**Uracil-DNA glycosylase (PF3D7_1415000) in Plasmodium falciparum**

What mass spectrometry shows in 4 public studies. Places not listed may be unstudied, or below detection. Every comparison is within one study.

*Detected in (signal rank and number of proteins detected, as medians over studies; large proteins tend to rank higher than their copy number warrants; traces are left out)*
• asexual blood stage (Plasmodium falciparum with Homo sapiens); rank 2200 of 5900 (1 study)
• stage V gametocytes; rank 1300 of 2300 (1 study)
• cultured cells; rank 1900 of 3800 (2 studies, 1600 to 2300)
• gametocytes; rank 2500 of 4300 (1 study)

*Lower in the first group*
• DPL deletion vs wild type, day 6 — Plasmodium falciparum IGP2 gametocytes in cultured human red blood cells — 1.9-fold (n=4)
• DPL deletion vs wild type, day 9 — Plasmodium falciparum IGP2 gametocytes in cultured human red blood cells — 2.6-fold (n=4)
• DPL deletion vs wild type, day 12 — Plasmodium falciparum IGP2 gametocytes in cultured human red blood cells — 6.1-fold (n=4)